## Apobr (Apolipoprotein B receptor), Mus musculus

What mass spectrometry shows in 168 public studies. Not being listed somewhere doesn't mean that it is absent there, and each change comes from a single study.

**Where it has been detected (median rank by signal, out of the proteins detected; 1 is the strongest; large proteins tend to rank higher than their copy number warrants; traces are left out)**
- bone marrow neutrophils | rank 210 of 4000 (3 studies, 180 to 430)
- MutuDC cells | rank 280 of 6400 (1 study)
- mast cells | rank 390 of 6600 (1 study)
- myeloid-derived suppressor cells | rank 110 of 340 (1 study)
- kidney abscess (Mus musculus with Staphylococcus aureus) | rank 290 of 2100 (1 study)
- ML-1 cells | rank 610 of 7000 (1 study)
- blood basophils | rank 480 of 3700 (1 study)
- abscess interface (Mus musculus with Staphylococcus aureus) | rank 400 of 2200 (1 study)
- peritoneal macrophages | rank 740 of 6800 (1 study)
- RAW264.7 cells | rank 620 of 4900 (5 studies, 180 to 1900)
- Hoxb8-derived macrophages | rank 710 of 5100 (2 studies, 580 to 840)
- peritoneal exudate cells | rank 680 of 4700 (1 study)
- lung neutrophils | rank 640 of 4000 (2 studies)
- spinal cord macrophages | rank 920 of 8400 (1 study)
- monocytic MDSCs | rank 440 of 1900 (1 study)
- synovial fluid | rank 460 of 2000 (1 study)
- bone marrow inflammatory monocytes | rank 870 of 6700 (1 study)
- femur | rank 920 of 6200 (1 study)
- osteoclasts | rank 690 of 3400 (1 study)
- bone marrow monocytes | rank 820 of 4100 (1 study)
- alveolar macrophages | rank 820 of 4000 (1 study)
- macrophages | rank 990 of 5500 (2 studies, 780 to 1200)
- Hoxb8-derived neutrophils | rank 840 of 3900 (1 study)
- pelvis | rank 1100 of 6100 (1 study)
- blood myeloid cells | rank 1100 of 6000 (1 study)
- lineage-negative bone marrow cells | rank 900 of 4000 (1 study)
- Renca cells | rank 440 of 920 (1 study)
- lung adenocarcinoma cells | rank 1100 of 5500 (1 study)
- forearm bone | rank 1200 of 6400 (1 study)
- bone marrow-derived macrophages | rank 930 of 3600 (13 studies, middle half 640 to 1100)
- mammary tumor cells | rank 860 of 2700 (1 study)
- peritoneal mast cells | rank 1100 of 4700 (1 study)
- natural killer cells | rank 1100 of 4600 (2 studies, 1100 to 1200)
- hepatoma cells | rank 1600 of 8600 (1 study)
- bone marrow-derived dendritic cells | rank 970 of 3200 (1 study)
- J774A.1 cells | rank 1300 of 5900 (1 study)
- immortalized macrophages | rank 1200 of 4900 (1 study)
- dorsal root ganglion macrophages | rank 770 of 1900 (1 study)
- AML cells | rank 1400 of 5600 (1 study)
- LM3 cells | rank 1500 of 5800 (1 study)
- splenic red pulp macrophages | rank 1700 of 6400 (1 study)
- gonadal white adipocytes | rank 1900 of 7600 (1 study)
- bone marrow-derived macrophages (Mus musculus with Mycobacterium avium) | rank 1000 of 2100 (1 study)
- RAW264.7 cells (Mus musculus with Streptococcus suis) | rank 1200 of 2800 (1 study)
- liver-recruited macrophages | rank 1600 of 4600 (1 study)
- Hoxb8-FL cells | rank 1200 of 2600 (1 study)
- Th2 cells | rank 2000 of 7200 (2 studies, 1800 to 2200)
- KP-1 cells | rank 1400 of 3600 (1 study)
- bone marrow | rank 1900 of 6200 (3 studies, 690 to 2600)
- immortalized bone marrow-derived macrophages | rank 1600 of 4400 (5 studies, 280 to 2300)
- BV-2 cells | rank 2000 of 6200 (3 studies, 1500 to 2400)
- Hepa 1-6 cells | rank 2200 of 7800 (1 study)
- IMG microglial cells | rank 2300 of 7700 (2 studies, 2200 to 2300)
- LLC cells | rank 2000 of 5500 (1 study)
- KPK cells | rank 1600 of 3700 (1 study)
- BMA3.1A7 cells | rank 2000 of 5500 (1 study)
- preosteoclasts | rank 2100 of 5600 (1 study)
- microglia | rank 2200 of 6100 (8 studies, middle half 1800 to 2800)
- calvaria | rank 1900 of 4600 (1 study)
- kidney medullary cells | rank 1800 of 4200 (1 study)
- MH22a cells | rank 2300 of 6300 (1 study)
- cultured microglia | rank 2400 of 7000 (1 study)
- Hoxb8 progenitor cells | rank 2000 of 4800 (1 study)
- cytotoxic T cells | rank 2400 of 6600 (5 studies, 1800 to 3000)
- EpH4 cells | rank 1300 of 1800 (1 study)
- pancreatic cancer cells | rank 2500 of 7100 (1 study)
- cecal submucosal edema | rank 1400 of 2100 (1 study)
- leukemia stem cells | rank 2600 of 6100 (2 studies, 1100 to 4100)
- N9 microglia | rank 2700 of 6300 (1 study)
- hematopoietic progenitor cells | rank 3000 of 6600 (1 study)
- lung | rank 3000 of 6600 (9 studies, middle half 2100 to 5300)
- epididymal white adipose tissue | rank 2800 of 5300 (2 studies, 2400 to 3200)
- spleen | rank 3400 of 7500 (9 studies, middle half 2200 to 3500)
- mammary xenograft tumor (Homo sapiens with Mus musculus) | rank 4000 of 8300 (1 study)
- Ba/F3 cells | rank 3100 of 4900 (1 study)
- CD8+ T cells | rank 3700 of 6800 (6 studies, 1500 to 4500)
- γδT17 cells | rank 3600 of 6100 (1 study)
- embryonic fibroblasts | rank 4000 of 7300 (6 studies, 940 to 4600)
- NIH-3T3 cells | rank 3800 of 6200 (2 studies, 3000 to 4600)
- mIMCD3 cells | rank 3600 of 5500 (1 study)
- blood progenitor cells | rank 4400 of 8300 (1 study)
- liver | rank 4200 of 6600 (7 studies, 2500 to 6100)
- thymus | rank 4800 of 8000 (1 study)
- CD4+ T cells | rank 4700 of 7500 (2 studies, 4100 to 5300)
- E0771 cells | rank 4200 of 6000 (1 study)
- fibroblasts | rank 4900 of 7900 (1 study)
- T cells | rank 4900 of 7400 (1 study)
- visceral adipose tissue | rank 5400 of 8700 (1 study)
- colon | rank 5200 of 7500 (1 study)

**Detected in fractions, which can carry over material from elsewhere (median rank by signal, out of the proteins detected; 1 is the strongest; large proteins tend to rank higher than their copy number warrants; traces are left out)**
- splenic dendritic cells, intracellular compartment | rank 230 of 1500 (1 study)
- bone marrow neutrophils, neutrophil extracellular traps | rank 450 of 4600 (1 study)
- bone marrow, membranes | rank 720 of 8500 (1 study)
- splenic dendritic cells, plasma membrane | rank 350 of 1400 (1 study)
- bone marrow-derived dendritic cells, phagosomes | rank 490 of 2300 (1 study)
- bone marrow neutrophils, neutrophil extracellular traps (Mus musculus with SFTS virus) | rank 810 of 4200 (1 study)
- RAW264.7 cells, phagosomes | rank 820 of 2800 (1 study)
- small intestinal epithelial cells, membranes | rank 1400 of 6400 (1 study)
- bone marrow, cytoplasm | rank 1800 of 7300 (1 study)

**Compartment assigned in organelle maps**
- cytosol (UniProt gives cell membrane) | RAW264.7 cells

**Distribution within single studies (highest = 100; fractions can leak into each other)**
- BV-2 cells 100, cultured microglia 70, microglia 35
- bone marrow 100, spleen 69, lung 52, subcutaneous white adipose tissue 43, down to large intestine 14
- fractions of 4T1 cells: motile vesicles 100, 2800 g pellet 97, blebbisomes 59, large extracellular vesicles 49, down to small extracellular vesicles 13

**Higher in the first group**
- Compound 27 Elovl1 inhibitor (5 days) vs vehicle [cytoplasmic fraction of bone marrow cells from INR leukemic mice co-cultured with bone marrow endothelial cells]: 1.6x (n=3)
- LPS (48 h) vs unchallenged, wild type mice [bronchoalveolar lavage fluid of mice]: 3.1x
- LPS (48 h) vs unchallenged, mannose receptor knockout mice [bronchoalveolar lavage fluid of mice]: 6.9x
- T-cadherin siRNA vs control siRNA [C2C12 mouse myotubes]: 1.9x (n=4)
- Dot1l knockout vs wild type [mouse CD8 T cells activated and expanded in culture for 8 days]: 2.9x (n=4)
- SGC-0946 vs DMSO [mouse CD8 T cells activated and expanded in culture for 8 days]: 1.7x (n=4)
- treated vs untreated [distal colon of mice]: 3.5x (n=8)
- 8 weeks high-fat diet vs 8 weeks regular chow [epididymal visceral white adipose tissue of mice]: 11x (n=5)
- 4 weeks high-fat diet then 4 weeks chow vs 8 weeks regular chow [epididymal visceral white adipose tissue of mice]: 11x (n=5)
- medium from Atg7 knockout adipocytes vs medium from wild type adipocytes, both on high-fat diet [medium conditioned for 24 h by gonadal white adipose tissue adipocytes from high-fat-diet-fed mice]: 2.5x (n=4)
- 6-AN/Cys@ZIF-8 (24 h) vs untreated [mouse Hepa1-6 hepatoma cells]: 1.6x (n=4)
- day 4 neutrophils vs day 0 progenitors, control cells [neutrophils differentiated from mouse Hoxb8 cells for 4 days vs mouse Hoxb8 cell-derived progenitors, before differentiation]: 3.6x (n=3)
- CDAHFD vs regular chow [liver of mice]: 2.8x (n=6)
- CCl4 vs olive oil control [liver of male C57BL/6 mice]: 2x (n=3)
- hepatocyte Tsc1 knockout with RagA GTP vs wild type [livers of adult female mice after 24 h fasting]: 3.2x (n=4)
- liver-specific Lonp1 knockout vs wild type [liver of mice]: 2.2x (n=3)
- hepatocyte Atg7 knockout with p62 S351A vs control [cytoplasmic fraction of livers from 3-month-old C57BL/6 mice]: 11x
- hepatocyte-specific Atg7 knockout vs control [cytoplasmic fraction of livers from 3-month-old C57BL/6 mice]: 12x
- high-fat diet vs normal chow diet [liver of mice]: 1.8x (n=8)
- monocytic MDSC vs TAM [purified monocytic myeloid-derived suppressor cells differentiated ex vivo from bone marrow of C57BL/6 mice vs ex vivo differentiated bone marrow-derived myeloid cells of C57BL/6 mice cultured in B16F0-MCSF conditioned medium]: 2.4x (n=3)
- cerulein-induced acute pancreatitis vs sham [pancreas of mice]: quantified only in AP (n=6)
- treated vs untreated [proximal colon of mice]: 2.7x (n=8)
- Pkp2 conditional knockout vs control [right ventricle of mice]: 1.9x (n=5)
- imiquimod with vehicle gel vs vehicle gel only [back skin of adult mice]: 2.6x (n=6)
- 4 weeks vs 1 week of age [spleen of C57BL/6J mice]: 1.8x (n=10)

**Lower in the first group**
- CD3/CD28 activation for 24 h vs non-stimulated, empty vector [primary CD4+ T cells from mice transduced with an empty vector]: 1.5x (n=4)
- ZNG1 mutant vs wild type, both with Beng50 [cultured mouse cells with mutant ZNG1 vs cultured mouse cells with wild-type ZNG1]: 2.1x (n=4)
- Kdm5b knockout pool vs wild type, both with LPS for 24 h [immortalized adult-derived mouse microglial (IMG) cells]: 1.9x (n=3)
- LPS (6 h) vs untreated [immortalized mouse macrophages (wild type)]: 3.2x (n=3)
- LPS (24 h) vs untreated [immortalized mouse macrophages (wild type)]: 2.9x (n=3)
- LPS (6 h) vs untreated, in MARCKS knockout cells [immortalized mouse macrophages with CRISPR MARCKS knockout]: 3.2x (n=3)
- LPS (24 h) vs untreated, in MARCKS knockout cells [immortalized mouse macrophages with CRISPR MARCKS knockout]: 2.9x (n=3)
- Slc33a1 knockout with empty vector vs Slc33a1 cDNA add-back [Slc33a1 knockout KPK mouse lung cancer cells]: 1.7x (n=3)
- NPLC0393 vs no NPLC0393, both with CCl4 [liver of male C57BL/6 mice]: 1.5x (n=3)
- 32 °C vs 37 °C, both in 350 mOsm/l medium [quiescent primary lung fibroblasts from mice, grown to confluence in culture]: 1.6x (n=2)
- 24 h 2D culture of primary hepatocytes vs whole liver [primary hepatocytes isolated from liver of adult male C57BL/6NTac mice and 2D-cultured vs liver of adult male C57BL/6NTac mice]: quantified only in Liver (n=8)
- zileuton vs vehicle gel, both with imiquimod [back skin of adult mice]: 1.7x (n=6)
- cligosiban vs vehicle gel, both with imiquimod [back skin of adult mice]: 1.7x (n=6)
- anti-IL-17RA antibody vs vehicle gel, both with imiquimod [back skin of adult mice]: 1.6x (n=6)

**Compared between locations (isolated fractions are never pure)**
- MoVes vs small EVs [extracellular vesicles from mouse 4T1 breast cancer cells]: 8.6x higher (n=3)
- MoVes vs large EVs [extracellular vesicles from mouse 4T1 breast cancer cells]: 1.8x higher (n=3)
- CD11b-high vs CD11b-low precursors, both from control mice [Mus musculus bone marrow monocytes]: 1.7x higher (n=4)
- abscess vs cortex, 4 days post infection [Mus musculus]: quantified only in Abscess 4 dpi (n=3)
- sorted mast cells vs total peritoneal exudate cells [Mus musculus]: 2.3x lower (n=6)
- pDC vs cDC1 [Mus musculus]: 10x lower (n=4)
- pDC vs cDC2 [Mus musculus]: 3.8x lower (n=4)
- thymus vs spleen [Mus musculus]: quantified only in spleen (n=3)

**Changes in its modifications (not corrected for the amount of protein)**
- S398 phosphorylation (Q8VBT6): Fgfr2 lacking exon 18 fused to Bicc1 vs full-length Fgfr2 fused to Bicc1 [mouse NMuMG mammary epithelial cells stably expressing the indicated construct]: 3.4x higher (n=3)
- S484 phosphorylation (Q8VBT6): chronic insulin vs untreated, both insulin-stimulated [mouse 3T3-L1 adipocytes differentiated in culture]: 1.8x higher (n=4)
- S484 phosphorylation (Q8VBT6): TNF vs untreated, both insulin-stimulated [mouse 3T3-L1 adipocytes differentiated in culture]: 1.5x higher (n=4)
- S484 phosphorylation (Q8VBT6): JAK2 V617F vs wild-type JAK2, both untreated [mouse Ba/F3 pro-B cells expressing JAK2]: 2.6x lower (n=4)
- S484 phosphorylation (Q8VBT6): ruxolitinib and EPO vs EPO alone, wild-type JAK2 [mouse Ba/F3 pro-B cells expressing JAK2]: 1.6x lower (n=4)
- S484 phosphorylation (Q8VBT6): quizartinib (24 h) vs untreated [mouse Ba/F3 cells expressing FLT3-ITD with the insertion in the juxtamembrane domain]: 1.6x lower (n=4)
- S484 phosphorylation (Q8VBT6): HBSS starvation (1 h) vs fed DMEM, in ULK1-re-expressing cells [ULK1/ULK2 double knockout mouse embryonic fibroblasts]: 1.5x higher (n=5)
- S484 phosphorylation (Q8VBT6): 32 °C vs 37 °C, both in 350 mOsm/l medium [quiescent primary lung fibroblasts from mice, grown to confluence in culture]: 1.5x lower (n=2)
- S520 phosphorylation (Q8VBT6): JAK2 V617F vs wild-type JAK2, both untreated [mouse Ba/F3 pro-B cells expressing JAK2]: 5.8x lower (n=4)
- S520 phosphorylation (Q8VBT6): Fgfr2 lacking exon 18 vs full-length Fgfr2 [mouse NMuMG mammary epithelial cells stably expressing the indicated construct]: quantified only in Fgfr2-dE18 (n=4)
- S749 phosphorylation (Q8VBT6): HBSS starvation (1 h) vs fed DMEM, in ULK1-re-expressing cells [ULK1/ULK2 double knockout mouse embryonic fibroblasts]: 1.6x higher (n=5)
- T440 phosphorylation (Q8VBT6): Fgfr2 lacking exon 18 overexpression vs GFP [mouse NMuMG mammary epithelial cells stably expressing the indicated construct]: 3x higher (n=4)
- T440 phosphorylation (Q8VBT6): Fgfr2 lacking exon 18 vs full-length Fgfr2 [mouse NMuMG mammary epithelial cells stably expressing the indicated construct]: 2x higher (n=4)
- T440 phosphorylation (Q8VBT6): Fgfr2 lacking exon 18 fused to Bicc1 vs full-length Fgfr2 fused to Bicc1 [mouse NMuMG mammary epithelial cells stably expressing the indicated construct]: 4x higher (n=3)
- T464 phosphorylation (Q8VBT6): chronic insulin vs untreated, both insulin-stimulated [mouse 3T3-L1 adipocytes differentiated in culture]: 1.8x higher (n=4)
- T464 phosphorylation (Q8VBT6): TNF vs untreated, both insulin-stimulated [mouse 3T3-L1 adipocytes differentiated in culture]: 1.5x higher (n=4)